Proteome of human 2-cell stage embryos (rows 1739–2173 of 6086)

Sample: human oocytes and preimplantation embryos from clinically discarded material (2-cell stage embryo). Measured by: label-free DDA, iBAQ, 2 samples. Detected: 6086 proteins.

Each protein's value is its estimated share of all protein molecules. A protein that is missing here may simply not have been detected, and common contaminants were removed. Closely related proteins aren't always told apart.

AP-3 complex subunit mu-1 (AP3M1): 19 ppm; CTP synthase 1 (CTPS1): 19 ppm; Prosaposin (PSAP): 19 ppm; AP-3 complex subunit sigma-2 (AP3S2): 19 ppm; Bifunctional peptidase and arginyl-hydroxylase JMJD5 (KDM8): 19 ppm; Neugrin (NGRN): 19 ppm; Protocadherin Fat 1 (FAT1): 19 ppm; Phosphatidate phosphatase LPIN1 (LPIN1): 19 ppm; Aminopeptidase B (RNPEP): 19 ppm; Glycogen synthase kinase-3 alpha (GSK3A): 19 ppm; Eukaryotic translation initiation factor 4 gamma 2 (EIF4G2): 19 ppm; Threonine synthase-like 1 (THNSL1): 19 ppm; Eukaryotic translation initiation factor 4B (EIF4B): 19 ppm; Serine/threonine-protein phosphatase CPPED1 (CPPED1): 19 ppm; Tyrosine-protein phosphatase non-receptor type 21 (PTPN21): 19 ppm; Splicing factor, proline- and glutamine-rich (SFPQ): 19 ppm; Nexilin (NEXN): 19 ppm; Gamma-tubulin complex component 2 (TUBGCP2): 19 ppm; Glucosamine 6-phosphate N-acetyltransferase (GNPNAT1): 19 ppm; Sphingosine-1-phosphate lyase 1 (SGPL1): 19 ppm; Protein YIPF5 (YIPF5): 19 ppm; Gamma-tubulin complex component 3 (TUBGCP3): 19 ppm; Syntaxin-4 (STX4): 19 ppm; DNA-directed RNA polymerase II subunit RPB9 (POLR2I): 19 ppm; Toll-interacting protein (TOLLIP): 19 ppm; Eukaryotic translation initiation factor 3 subunit H (EIF3H): 19 ppm; Roundabout homolog 1 (ROBO1): 19 ppm; Ketosamine-3-kinase (FN3KRP): 19 ppm; NADH dehydrogenase [ubiquinone] flavoprotein 1, mitochondrial (NDUFV1): 19 ppm; Catalase (CAT): 18 ppm.
Mitochondrial chaperone BCS1 (BCS1L): 18 ppm; IST1 homolog (IST1): 18 ppm; ER membrane protein complex subunit 3 (EMC3): 18 ppm; EF-hand domain-containing protein D2 (EFHD2): 18 ppm; Adenylosuccinate synthetase isozyme 2 (ADSS2): 18 ppm; L-2-hydroxyglutarate dehydrogenase, mitochondrial (L2HGDH): 18 ppm; Cholinesterase (BCHE): 18 ppm; Immunoglobulin lambda-like polypeptide 5 (IGLL5/IGLJ1/IGLC3/…): 18 ppm; NADH-ubiquinone oxidoreductase 75 kDa subunit, mitochondrial (NDUFS1): 18 ppm; FAS-associated factor 2 (FAF2): 18 ppm; Protein archease (ZBTB8OS): 18 ppm; Retinal rod rhodopsin-sensitive cGMP 3',5'-cyclic phosphodiesterase subunit delta (PDE6D): 18 ppm; Probable glutathione peroxidase 8 (GPX8): 18 ppm; N-alpha-acetyltransferase 50 (NAA50): 18 ppm; NADH dehydrogenase [ubiquinone] 1 beta subcomplex subunit 10 (NDUFB10): 18 ppm; Selenide, water dikinase 1 (SEPHS1): 18 ppm; Syntaxin-18 (STX18): 18 ppm; Eukaryotic translation initiation factor 2 subunit 2 (EIF2S2): 18 ppm; Cochlin (COCH): 18 ppm; Calcium uptake protein 2, mitochondrial (MICU2): 18 ppm; N(6)-adenosine-methyltransferase catalytic subunit METTL3 (METTL3): 18 ppm; SH3 domain-containing kinase-binding protein 1 (SH3KBP1): 18 ppm; AT-rich interactive domain-containing protein 3B (ARID3B): 18 ppm; Large ribosomal subunit protein uL29 (RPL35): 18 ppm; Proline-rich protein 15 (PRR15): 18 ppm; Acidic leucine-rich nuclear phosphoprotein 32 family member B (ANP32B): 18 ppm; Sodium/potassium-transporting ATPase subunit beta-3 (ATP1B3): 18 ppm; DnaJ homolog subfamily A member 4 (DNAJA4): 18 ppm; Toll-like receptor 2 (TLR2): 18 ppm; Probable ATP-dependent RNA helicase DDX4 (DDX4): 18 ppm.
ERO1-like protein beta (ERO1B): 18 ppm; Evolutionarily conserved signaling intermediate in Toll pathway, mitochondrial (ECSIT): 18 ppm; HIRA-interacting protein 3 (HIRIP3): 18 ppm; Cyclin-T1 (CCNT1): 18 ppm; 2-methoxy-6-polyprenyl-1,4-benzoquinol methylase, mitochondrial (COQ5): 18 ppm; HAUS augmin-like complex subunit 7 (HAUS7): 18 ppm; tRNA (cytosine(34)-C(5))-methyltransferase, mitochondrial (NSUN3): 18 ppm; ORC ubiquitin ligase 1 (OBI1): 18 ppm; Hsp90 co-chaperone Cdc37-like 1 (CDC37L1): 18 ppm; IQ calmodulin-binding motif-containing protein 1 (IQCB1): 18 ppm; Zinc finger matrin-type protein 2 (ZMAT2): 18 ppm; Serine/arginine-rich splicing factor 2 (SRSF2): 18 ppm; Peptidyl-prolyl cis-trans isomerase-like 1 (PPIL1): 18 ppm; Protein FAM98B (FAM98B): 18 ppm; Malignant fibrous histiocytoma-amplified sequence 1 (MFHAS1): 18 ppm; Late secretory pathway protein AVL9 homolog (AVL9): 18 ppm; Dixin (DIXDC1): 18 ppm; Uracil phosphoribosyltransferase homolog (UPRT): 18 ppm; Succinyl-CoA:3-ketoacid coenzyme A transferase 1, mitochondrial (OXCT1): 18 ppm; Cell cycle and apoptosis regulator protein 2 (CCAR2): 18 ppm; Lamin-B1 (LMNB1): 17 ppm; Cyclin-dependent kinases regulatory subunit 1 (CKS1B): 17 ppm; Mannose-1-phosphate guanylyltransferase catalytic subunit beta (GMPPB): 17 ppm; Cap-specific mRNA (nucleoside-2'-O-)-methyltransferase 1 (CMTR1): 17 ppm; Nucleoplasmin-3 (NPM3): 17 ppm; Spliceosome RNA helicase DDX39B (DDX39B): 17 ppm; Ras GTPase-activating protein-binding protein 2 (G3BP2): 17 ppm; Dihydroxyacetone phosphate acyltransferase (GNPAT): 17 ppm; Proteasome assembly chaperone 4 (PSMG4): 17 ppm; Nuclear pore complex protein Nup107 (NUP107): 17 ppm.
Trafficking protein particle complex subunit 2-like protein (TRAPPC2L): 17 ppm; La-related protein 7 (LARP7): 17 ppm; Beta-galactosidase (GLB1): 17 ppm; Chromatin remodeling regulator CECR2 (CECR2): 17 ppm; F-actin-uncapping protein LRRC16A (CARMIL1): 17 ppm; BRCA2-interacting transcriptional repressor EMSY (EMSY): 17 ppm; Aldehyde dehydrogenase family 16 member A1 (ALDH16A1): 17 ppm; Hsp70-binding protein 1 (HSPBP1): 17 ppm; 2-iminobutanoate/2-iminopropanoate deaminase (RIDA): 17 ppm; Electron transfer flavoprotein-ubiquinone oxidoreductase, mitochondrial (ETFDH): 17 ppm; Septin-11 (SEPTIN11): 17 ppm; Golgin subfamily A member 2 (GOLGA2): 17 ppm; Leucine-rich repeat-containing protein 42 (LRRC42): 17 ppm; Protein NDRG3 (NDRG3): 17 ppm; Acid ceramidase (ASAH1): 17 ppm; Eukaryotic translation initiation factor 3 subunit G (EIF3G): 17 ppm; Protein FAM177A1 (FAM177A1): 17 ppm; DNA polymerase beta (POLB): 17 ppm; Large ribosomal subunit protein mL46 (MRPL46): 17 ppm; Amyloid-beta precursor protein (APP): 17 ppm; Rab3 GTPase-activating protein catalytic subunit (RAB3GAP1): 17 ppm; Eukaryotic translation initiation factor 3 subunit D (EIF3D): 17 ppm; Cathepsin Z (CTSZ): 17 ppm; Caprin-1 (CAPRIN1): 17 ppm; Long-chain-fatty-acid--CoA ligase 4 (ACSL4): 17 ppm; Dolichol-phosphate mannosyltransferase subunit 1 (DPM1): 17 ppm; NADH dehydrogenase [ubiquinone] 1 beta subcomplex subunit 11, mitochondrial (NDUFB11): 17 ppm; Zinc finger matrin-type protein 4 (ZMAT4): 17 ppm; WD repeat domain phosphoinositide-interacting protein 2 (WIPI2): 17 ppm; RNA-binding motif, single-stranded-interacting protein 1 (RBMS1): 17 ppm.
Protein PAXX (PAXX): 17 ppm; Mth938 domain-containing protein (AAMDC): 17 ppm; Iron-sulfur cluster assembly 2 homolog, mitochondrial (ISCA2): 17 ppm; Lipase maturation factor 2 (LMF2): 17 ppm; Guanine nucleotide-binding protein-like 1 (GNL1): 17 ppm; F-box only protein 41 (FBXO41): 17 ppm; AP-3 complex subunit beta-1 (AP3B1): 17 ppm; Cyclin-dependent kinase 7 (CDK7): 17 ppm; MTOR-associated protein MEAK7 (MEAK7): 17 ppm; Plasma alpha-L-fucosidase (FUCA2): 17 ppm; WAP four-disulfide core domain protein 2 (WFDC2): 17 ppm; VPS35 endosomal protein-sorting factor-like (VPS35L): 16 ppm; Sin3 histone deacetylase corepressor complex component SDS3 (SUDS3): 16 ppm; Large ribosomal subunit protein mL62 (MRPL58): 16 ppm; Rab-like protein 3 (RABL3): 16 ppm; Serine/threonine-protein kinase ATR (ATR): 16 ppm; Iron-sulfur cluster assembly factor IBA57, mitochondrial (IBA57): 16 ppm; Tripeptidyl-peptidase 1 (TPP1): 16 ppm; Ribosomal protein S6 kinase alpha-1 (RPS6KA1): 16 ppm; Large ribosomal subunit protein mL44 (MRPL44): 16 ppm; Glycine N-acyltransferase-like protein 1 (GLYATL1): 16 ppm; Selenoprotein F (SELENOF): 16 ppm; DNA repair nuclease/redox regulator APEX1 (APEX1): 16 ppm; Calcium uniporter protein, mitochondrial (MCU): 16 ppm; Signal peptidase complex subunit 3 (SPCS3): 16 ppm; ATP synthase F(0) complex subunit a (MT-ATP6): 16 ppm; Far upstream element-binding protein 1 (FUBP1): 16 ppm; Alanine--tRNA ligase, cytoplasmic (AARS1): 16 ppm; Sodium-coupled neutral amino acid transporter 5 (SLC38A5): 16 ppm; Complex III assembly factor LYRM7 (LYRM7): 16 ppm.
LisH domain-containing protein ARMC9 (ARMC9): 16 ppm; Poly [ADP-ribose] polymerase 1 (PARP1): 16 ppm; Tyrosine-protein kinase JAK1 (JAK1): 16 ppm; Histone H1.10 (H1-10): 16 ppm; p53 and DNA damage-regulated protein 1 (PDRG1): 16 ppm; Protein PRRC2C (PRRC2C): 16 ppm; Non-structural maintenance of chromosomes element 1 homolog (NSMCE1): 16 ppm; F-box/WD repeat-containing protein 9 (FBXW9): 16 ppm; Cleavage stimulation factor subunit 2 (CSTF2): 16 ppm; Iron-sulfur clusters transporter ABCB7, mitochondrial (ABCB7): 16 ppm; DNA polymerase alpha catalytic subunit (POLA1): 16 ppm; WD repeat-containing protein 44 (WDR44): 16 ppm; Spectrin alpha chain, non-erythrocytic 1 (SPTAN1): 16 ppm; High mobility group protein B1 (HMGB1/HMGB1P1): 16 ppm; Valine--tRNA ligase (VARS1): 16 ppm; Mitochondrial import inner membrane translocase subunit TIM50 (TIMM50): 16 ppm; Sorting nexin-27 (SNX27): 16 ppm; Ubiquinol-cytochrome-c reductase complex assembly factor 3 (UQCC3): 16 ppm; ADP-ribosylation factor 4 (ARF4): 16 ppm; Cleavage and polyadenylation specificity factor subunit 2 (CPSF2): 16 ppm; Intermembrane lipid transfer protein VPS13A (VPS13A): 16 ppm; Prominin-1 (PROM1): 16 ppm; CDK5 regulatory subunit-associated protein 3 (CDK5RAP3): 16 ppm; AP-2 complex subunit mu (AP2M1): 16 ppm; Trafficking protein particle complex subunit 1 (TRAPPC1): 16 ppm; Nuclear pore complex protein Nup93 (NUP93): 16 ppm; Coatomer subunit gamma-2 (COPG2): 16 ppm; Tight junction-associated protein 1 (TJAP1): 16 ppm; AP-1 complex subunit mu-2 (AP1M2): 16 ppm; Cytokine-like nuclear factor N-PAC (GLYR1): 16 ppm.
Coronin-1B (CORO1B): 16 ppm; E3 ubiquitin-protein ligase UBR3 (UBR3): 16 ppm; Alkyldihydroxyacetonephosphate synthase, peroxisomal (AGPS): 15 ppm; Ferredoxin-2, mitochondrial (FDX2): 15 ppm; Caspase-6 (CASP6): 15 ppm; Fatty acyl-CoA reductase 1 (FAR1): 15 ppm; Protein PALS2 (PALS2): 15 ppm; Ras suppressor protein 1 (RSU1): 15 ppm; 7-dehydrocholesterol reductase (DHCR7): 15 ppm; Polyadenylate-binding protein 1 (PABPC1): 15 ppm; Ubiquitin carboxyl-terminal hydrolase 15 (USP15): 15 ppm; Tax1-binding protein 1 (TAX1BP1): 15 ppm; Protein N-lysine methyltransferase METTL21A (METTL21A): 15 ppm; Kynurenine--oxoglutarate transaminase 3 (KYAT3): 15 ppm; Protein odr-4 homolog (ODR4): 15 ppm; SUN domain-containing protein 1 (SUN1): 15 ppm; Mitochondrial carrier homolog 1 (MTCH1): 15 ppm; Acyl-CoA synthetase short-chain family member 3, mitochondrial (ACSS3): 15 ppm; Histone deacetylase 2 (HDAC2): 15 ppm; G2/mitotic-specific cyclin-B1 (CCNB1): 15 ppm; Polypyrimidine tract-binding protein 2 (PTBP2): 15 ppm; Mitochondrial-processing peptidase subunit beta (PMPCB): 15 ppm; ATP-dependent RNA helicase DDX19A (DDX19A): 15 ppm; Zinc-regulated GTPase metalloprotein activator 1A (ZNG1A/ZNG1B): 15 ppm; PRA1 family protein 2 (PRAF2): 15 ppm; Twinfilin-2 (TWF2): 15 ppm; Kinetochore protein Nuf2 (NUF2): 15 ppm; Iron-sulfur cluster transfer protein NUBPL (NUBPL): 15 ppm; Translational activator of cytochrome c oxidase 1 (TACO1): 15 ppm; CCHC-type zinc finger nucleic acid binding protein (CNBP): 15 ppm.
Bifunctional epoxide hydrolase 2 (EPHX2): 15 ppm; NADH dehydrogenase [ubiquinone] 1 subunit C2 (NDUFC2/NDUFC2-KCTD14): 15 ppm; Protein DBF4 homolog A (DBF4): 15 ppm; Guanine nucleotide-binding protein G(I)/G(S)/G(O) subunit gamma-5 (GNG5): 15 ppm; N-terminal kinase-like protein (SCYL1): 15 ppm; Protein transport protein Sec23B (SEC23B): 15 ppm; Large ribosomal subunit protein bL19m (MRPL19): 15 ppm; RNA-binding protein 12B (RBM12B): 15 ppm; Probable proline--tRNA ligase, mitochondrial (PARS2): 15 ppm; Proteasome activator complex subunit 3 (PSME3): 15 ppm; Calcium-binding and coiled-coil domain-containing protein 2 (CALCOCO2): 15 ppm; Cold shock domain-containing protein E1 (CSDE1): 15 ppm; V-type proton ATPase subunit F (ATP6V1F): 15 ppm; Sideroflexin-2 (SFXN2): 15 ppm; Pigment epithelium-derived factor (SERPINF1): 15 ppm; Lipoamide acyltransferase component of branched-chain alpha-keto acid dehydrogenase complex, mitochondrial (DBT): 15 ppm; Ephrin type-A receptor 1 (EPHA1): 15 ppm; Protein virilizer homolog (VIRMA): 15 ppm; Phosphatidylinositol 3,4,5-trisphosphate-dependent Rac exchanger 1 protein (PREX1): 15 ppm; 3-oxoacyl-[acyl-carrier-protein] reductase (CBR4): 15 ppm; Zinc finger protein 625 (ZNF625): 15 ppm; RAC-beta serine/threonine-protein kinase (AKT2): 15 ppm; BTB/POZ domain-containing protein KCTD5 (KCTD5): 15 ppm; Nucleoredoxin (NXN): 15 ppm; FAST kinase domain-containing protein 2, mitochondrial (FASTKD2): 15 ppm; Etoposide-induced protein 2.4 homolog (EI24): 15 ppm; Developmentally-regulated GTP-binding protein 1 (DRG1): 14 ppm; Origin recognition complex subunit 2 (ORC2): 14 ppm; Suppressor of cytokine signaling 6 (SOCS6): 14 ppm; Cell cycle exit and neuronal differentiation protein 1 (CEND1): 14 ppm.
DNA excision repair protein ERCC-6-like (ERCC6L): 14 ppm; Neutral amino acid transporter B(0) (SLC1A5): 14 ppm; Ubiquinone biosynthesis protein COQ9, mitochondrial (COQ9): 14 ppm; ER membrane protein complex subunit 8 (EMC8): 14 ppm; 6-pyruvoyl tetrahydrobiopterin synthase (PTS): 14 ppm; DNA fragmentation factor subunit alpha (DFFA): 14 ppm; DnaJ homolog subfamily C member 15 (DNAJC15): 14 ppm; Protein phosphatase 3 catalytic subunit alpha (PPP3CA): 14 ppm; Spliceosome-associated protein CWC15 homolog (CWC15): 14 ppm; Eukaryotic translation initiation factor 3 subunit I (EIF3I): 14 ppm; Disks large-associated protein 4 (DLGAP4): 14 ppm; Alpha-protein kinase 3 (ALPK3): 14 ppm; Allograft inflammatory factor 1-like (AIF1L): 14 ppm; Long-chain fatty acid transport protein 4 (SLC27A4): 14 ppm; E3 ubiquitin-protein ligase RNF187 (RNF187): 14 ppm; Splicing factor 3B subunit 3 (SF3B3): 14 ppm; Signal transducing adapter molecule 2 (STAM2): 14 ppm; Alsin (ALS2): 14 ppm; Proliferation-associated protein 2G4 (PA2G4): 14 ppm; Partner of Y14 and mago (PYM1): 14 ppm; Ethanolamine-phosphate cytidylyltransferase (PCYT2): 14 ppm; TGF-beta-activated kinase 1 and MAP3K7-binding protein 1 (TAB1): 14 ppm; Fibronectin (FN1): 14 ppm; Acyl-coenzyme A thioesterase 8 (ACOT8): 14 ppm; Serine/arginine-rich splicing factor 6 (SRSF6): 14 ppm; Ribosome quality control complex subunit NEMF (NEMF): 14 ppm; Probable E3 ubiquitin-protein ligase HERC4 (HERC4): 14 ppm; RNA-binding protein 26 (RBM26): 14 ppm; Vacuolar protein-sorting-associated protein 36 (VPS36): 14 ppm; Transmembrane protein 143 (TMEM143): 14 ppm.
Paxillin (PXN): 14 ppm; Glutaryl-CoA dehydrogenase, mitochondrial (GCDH): 14 ppm; Ribonucleoside-diphosphate reductase subunit M2 (RRM2): 14 ppm; Phosphopantothenoylcysteine decarboxylase (PPCDC): 14 ppm; Protein regulator of cytokinesis 1 (PRC1): 14 ppm; Double-stranded RNA-binding protein Staufen homolog 1 (STAU1): 14 ppm; RNA-binding protein PNO1 (PNO1): 14 ppm; Pleckstrin homology domain-containing family A member 2 (PLEKHA2): 14 ppm; Non-histone chromosomal protein HMG-14 (HMGN1): 14 ppm; NADH dehydrogenase [ubiquinone] 1 alpha subcomplex subunit 8 (NDUFA8): 14 ppm; Transcription factor E2F4 (E2F4): 14 ppm; Geranylgeranyl transferase type-2 subunit alpha (RABGGTA): 14 ppm; Lysosomal acid lipase/cholesteryl ester hydrolase (LIPA): 14 ppm; GDP-fucose protein O-fucosyltransferase 1 (POFUT1): 14 ppm; Eukaryotic translation initiation factor 3 subunit E (EIF3E): 14 ppm; Vacuolar protein sorting-associated protein 26C (VPS26C): 14 ppm; Solute carrier family 35 member B1 (SLC35B1): 14 ppm; M-phase phosphoprotein 8 (MPHOSPH8): 14 ppm; G patch domain-containing protein 1 (GPATCH1): 14 ppm; Casein kinase II subunit beta (CSNK2B): 14 ppm; BPTF-associated chromatin complex component 1 (BACC1): 14 ppm; Cell division cycle 5-like protein (CDC5L): 14 ppm; Disintegrin and metalloproteinase domain-containing protein 17 (ADAM17): 14 ppm; Acyl-coenzyme A thioesterase 1 (ACOT1/ACOT2): 14 ppm; Zona pellucida sperm-binding protein 4 (ZP4): 14 ppm; E3 UFM1-protein ligase 1 (UFL1): 14 ppm; Dystrophia myotonica WD repeat-containing protein (DMWD): 14 ppm; Pyridoxal phosphate homeostasis protein (PLPBP): 14 ppm; U3 small nucleolar RNA-associated protein 25 homolog (UTP25): 14 ppm; SLIT-ROBO Rho GTPase-activating protein 1 (SRGAP1): 14 ppm.
Protein FAM3C (FAM3C): 14 ppm; Glutamine-dependent NAD(+) synthetase (NADSYN1): 14 ppm; Signal recognition particle subunit SRP54 (SRP54): 13 ppm; Glia-derived nexin (SERPINE2): 13 ppm; Fascin (FSCN1): 13 ppm; Synapse differentiation-inducing gene protein 1 (SYNDIG1): 13 ppm; Trifunctional purine biosynthetic protein adenosine-3 (GART): 13 ppm; Glutamate--cysteine ligase regulatory subunit (GCLM): 13 ppm; Centromere protein H (CENPH): 13 ppm; Microtubule nucleation factor SSNA1 (SSNA1): 13 ppm; RNA-binding protein with serine-rich domain 1 (RNPS1): 13 ppm; Very long chain fatty acid elongase 5 (ELOVL5): 13 ppm; AKT-interacting protein (AKTIP): 13 ppm; Ubiquitin-conjugating enzyme E2 E2 (UBE2E2/UBE2E3): 13 ppm; RWD domain-containing protein 1 (RWDD1): 13 ppm; Serine hydrolase BPHL (BPHL): 13 ppm; Phosphorylated adapter RNA export protein (PHAX): 13 ppm; Protein FAM98A (FAM98A): 13 ppm; Cyclin-L1 (CCNL1): 13 ppm; NADH dehydrogenase [ubiquinone] 1 alpha subcomplex subunit 7 (NDUFA7): 13 ppm; RUN and FYVE domain-containing protein 1 (RUFY1): 13 ppm; Cysteine protease ATG4C (ATG4C): 13 ppm; Kelch-like protein 4 (KLHL4): 13 ppm; Serine/threonine-protein kinase 24 (STK24): 13 ppm; Ras GTPase-activating-like protein IQGAP2 (IQGAP2): 13 ppm; Serine dehydratase-like (SDSL): 13 ppm; Talin-1 (TLN1): 13 ppm; Period circadian protein homolog 1 (PER1): 13 ppm; Actin-binding protein WASF2 (WASF2): 13 ppm; NADH dehydrogenase [ubiquinone] 1 alpha subcomplex subunit 10, mitochondrial (NDUFA10): 13 ppm.
RUS family member 1 (RUSF1): 13 ppm; Ribosome-releasing factor 2, mitochondrial (GFM2): 13 ppm; GAS2-like protein 3 (GAS2L3): 13 ppm; Glutathione S-transferase omega-1 (GSTO1): 13 ppm; VIP36-like protein (LMAN2L): 13 ppm; GPI-anchor transamidase (PIGK): 13 ppm; Calponin-2 (CNN2): 13 ppm; Mitochondrial intermediate peptidase (MIPEP): 13 ppm; Nuclear valosin-containing protein-like (NVL): 13 ppm; Prolyl 4-hydroxylase subunit alpha-1 (P4HA1): 13 ppm; ATP-dependent RNA helicase DDX54 (DDX54): 13 ppm; Vacuolar protein sorting-associated protein 16 homolog (VPS16): 13 ppm; Enkurin domain-containing protein 1 (ENKD1): 13 ppm; Uridine phosphorylase 1 (UPP1): 13 ppm; Serine/threonine-protein phosphatase 4 catalytic subunit (PPP4C): 13 ppm; tRNA wybutosine-synthesizing protein 5 (TYW5): 13 ppm; Tripartite motif-containing protein 2 (TRIM2): 13 ppm; Acyl-CoA-binding domain-containing protein 7 (ACBD7): 13 ppm; NADH dehydrogenase [ubiquinone] 1 beta subcomplex subunit 9 (NDUFB9): 13 ppm; Prolyl endopeptidase (PREP): 13 ppm; Caprin-2 (CAPRIN2): 13 ppm; Phosphatidylglycerophosphatase and protein-tyrosine phosphatase 1 (PTPMT1): 13 ppm; Drebrin (DBN1): 13 ppm; DNA replication licensing factor MCM4 (MCM4): 13 ppm; Tetraspanin-13 (TSPAN13): 13 ppm; Transmembrane protease serine 2 (TMPRSS2): 13 ppm; Thymosin beta-10 (TMSB10): 13 ppm; Cytochrome c oxidase assembly factor 3 homolog, mitochondrial (COA3): 13 ppm; LIM domain-containing protein 1 (LIMD1): 13 ppm; Protein phosphatase methylesterase 1 (PPME1): 13 ppm.
ATP synthase mitochondrial F1 complex assembly factor 1 (ATPAF1): 13 ppm; Golgi membrane protein 1 (GOLM1): 13 ppm; Cadherin-2 (CDH2): 13 ppm; Phosphatidylserine synthase 2 (PTDSS2): 13 ppm; Pannexin-1 (PANX1): 13 ppm; Intraflagellar transport protein 74 homolog (IFT74): 13 ppm; GTP:AMP phosphotransferase AK3, mitochondrial (AK3): 13 ppm; Integrin beta-1 (ITGB1): 13 ppm; Centromere protein N (CENPN): 13 ppm; Tastin (TROAP): 13 ppm; Receptor expression-enhancing protein 6 (REEP6): 13 ppm; Putative hydroxypyruvate isomerase (HYI): 13 ppm; MOB kinase activator 3A (MOB3A): 13 ppm; WD repeat, SAM and U-box domain-containing protein 1 (WDSUB1): 13 ppm; Ubiquitin-conjugating enzyme E2 B (UBE2B): 13 ppm; Peptidyl-prolyl cis-trans isomerase C (PPIC): 13 ppm; Guided entry of tail-anchored proteins factor CAMLG (CAMLG): 12 ppm; Insulin-like growth factor-binding protein 2 (IGFBP2): 12 ppm; Calcineurin subunit B type 1 (PPP3R1): 12 ppm; THO complex subunit 5 (THOC5): 12 ppm; Retinoblastoma-binding protein 5 (RBBP5): 12 ppm; Ras-related protein Rab-5A (RAB5A): 12 ppm; Eukaryotic translation initiation factor 6 (EIF6): 12 ppm; TBC1 domain family member 1 (TBC1D1): 12 ppm; Cation-dependent mannose-6-phosphate receptor (M6PR): 12 ppm; ATP-dependent RNA helicase DHX30 (DHX30): 12 ppm; Glutaminase kidney isoform, mitochondrial (GLS): 12 ppm; Small ribosomal subunit protein eS27 (RPS27/RPS27L): 12 ppm; Branched-chain alpha-ketoacid dehydrogenase kinase (BCKDK): 12 ppm; Actin-histidine N-methyltransferase (SETD3): 12 ppm.
COMM domain-containing protein 9 (COMMD9): 12 ppm; Synaptophysin-like protein 1 (SYPL1): 12 ppm; LIM and cysteine-rich domains protein 1 (LMCD1): 12 ppm; Erlin-1 (ERLIN1): 12 ppm; DDB1- and CUL4-associated factor 8 (DCAF8): 12 ppm; Gap junction alpha-1 protein (GJA1): 12 ppm; Fidgetin (FIGN): 12 ppm; KH domain-containing, RNA-binding, signal transduction-associated protein 1 (KHDRBS1): 12 ppm; Exocyst complex component 4 (EXOC4): 12 ppm; Transcription initiation factor TFIID subunit 5 (TAF5): 12 ppm; Stalled ribosome sensor GCN1 (GCN1): 12 ppm; Spindle and kinetochore-associated protein 3 (SKA3): 12 ppm; Nuclear pore complex protein Nup85 (NUP85): 12 ppm; Periodic tryptophan protein 1 homolog (PWP1): 12 ppm; Translation initiation factor eIF2B subunit alpha (EIF2B1): 12 ppm; Tripartite motif-containing protein 3 (TRIM3): 12 ppm; Death domain-associated protein 6 (DAXX): 12 ppm; Radixin (RDX): 12 ppm; Eukaryotic translation initiation factor 4H (EIF4H): 12 ppm; Oxidation resistance protein 1 (OXR1): 12 ppm; Inositol 1,4,5-trisphosphate-gated calcium channel ITPR1 (ITPR1): 12 ppm; Alpha-mannosidase 2C1 (MAN2C1): 12 ppm; mRNA-capping enzyme (RNGTT): 12 ppm; SRA stem-loop-interacting RNA-binding protein, mitochondrial (SLIRP): 12 ppm; E3 ubiquitin-protein ligase NEDD4-like (NEDD4L): 12 ppm; Probable ATP-dependent RNA helicase DDX5 (DDX5): 12 ppm; Glomulin (GLMN): 12 ppm; Bcl-2-like protein 1 (BCL2L1): 12 ppm; Succinate dehydrogenase [ubiquinone] iron-sulfur subunit, mitochondrial (SDHB): 12 ppm; SUMO-activating enzyme subunit 2 (UBA2): 12 ppm.
Uncharacterized protein C1orf226 (C1orf226): 12 ppm; Lysosomal protective protein (CTSA): 12 ppm; NADH dehydrogenase [ubiquinone] 1 alpha subcomplex subunit 3 (NDUFA3): 12 ppm; Chaperone Ric-8B (RIC8B): 12 ppm; Dephospho-CoA kinase domain-containing protein (DCAKD): 12 ppm; Inactive tyrosine-protein kinase PEAK1 (PEAK1): 12 ppm; PDZ domain-containing protein GIPC1 (GIPC1): 12 ppm; Flap endonuclease 1 (FEN1): 12 ppm; Small conductance calcium-activated potassium channel protein 2 (KCNN2): 12 ppm; Heterogeneous nuclear ribonucleoprotein H3 (HNRNPH3): 12 ppm; 3'(2'),5'-bisphosphate nucleotidase 1 (BPNT1): 12 ppm; Thioredoxin-related transmembrane protein 4 (TMX4): 12 ppm; DNA topoisomerase 2-beta (TOP2B): 12 ppm; E3 ubiquitin-protein ligase RNF114 (RNF114): 12 ppm; ADP/ATP translocase 3 (SLC25A6): 12 ppm.